Larp4B – La-related protein Larp4B in Drosophila melanogaster [Q9I7T7]

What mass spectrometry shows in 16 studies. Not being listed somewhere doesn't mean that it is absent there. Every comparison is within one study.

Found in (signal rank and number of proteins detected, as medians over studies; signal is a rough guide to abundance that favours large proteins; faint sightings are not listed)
  testis	rank 570 of 5700 (1 study)
  S2R+ cells	rank 1300 of 4200 (1 study)
  head	rank 2100 of 4600 (4 studies, 670 to 3000)
  whole body	rank 2500 of 4900 (2 studies, 1900 to 3000)
  larva	rank 3000 of 5000 (1 study)
  prepupa	rank 3700 of 6900 (1 study)

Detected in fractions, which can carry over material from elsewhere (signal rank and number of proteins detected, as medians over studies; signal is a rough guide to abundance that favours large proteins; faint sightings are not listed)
  ovarian somatic cells, chromatin	rank 120 of 690 (1 study)
  Kc167 cells, nucleus	rank 510 of 3600 (1 study)
  S2 cells, lipid droplets	rank 830 of 4100 (1 study)
  L2-4 cells, chromatin	rank 800 of 3400 (1 study)

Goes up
  dissected guts of adult male Drosophila melanogaster; P. entomophila infection (6 h) vs uninfected: 1.9x (n=5)
  dissected guts of adult male Drosophila melanogaster; P. entomophila infection (16 h) vs uninfected: 2.2x (n=5)
  Drosophila S2R+ cells; Fl(2)d knockdown vs lacZ control knockdown: 1.8x (n=4)

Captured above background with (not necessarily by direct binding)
  NeutrAvidin pull-downs of biotinylated proteins from fat body of Drosophila melanogaster larvae 6 h after wing imaginal disc ablation; cytosolic V5-TurboID vs lacZ without TurboID: quantified only in cytosolic V5-TurboID (n=3)
  NeutrAvidin pull-downs of biotinylated proteins from fat body of Drosophila melanogaster larvae 0 h after wing imaginal disc ablation; cytosolic V5-TurboID vs lacZ without TurboID: 20x (n=3)
  NeutrAvidin pull-downs of biotinylated proteins from fat body of non-ablated Drosophila melanogaster larvae, sampled at the 0 h time point; cytosolic V5-TurboID vs lacZ without TurboID: quantified only in cytosolic V5-TurboID (n=3)
  anti-Myc pull-downs from Drosophila S2R+ cells; Myc-Mkrn1 pull-down vs Myc-GFP pull-down: quantified only in Mkrn1 bait (n=3, technical repeats)
  streptavidin pull-downs from testes lysates of Drosophila expressing GFP nanobody-TurboID; Cmb:GFP with GFP nanobody-TurboID vs flies without Cmb:GFP: 2.9x (n=3)